# CCDC132 protein (CCDC132), Homo sapiens [A7MD03]

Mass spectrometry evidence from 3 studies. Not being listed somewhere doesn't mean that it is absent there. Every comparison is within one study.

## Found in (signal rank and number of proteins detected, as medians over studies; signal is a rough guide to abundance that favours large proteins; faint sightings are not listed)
• blood platelets	no. 1300 of 4100 (1 study)
• LM2 cells	no. 1700 of 7400 (1 study)
• T24 cells	no. 2500 of 5700 (1 study)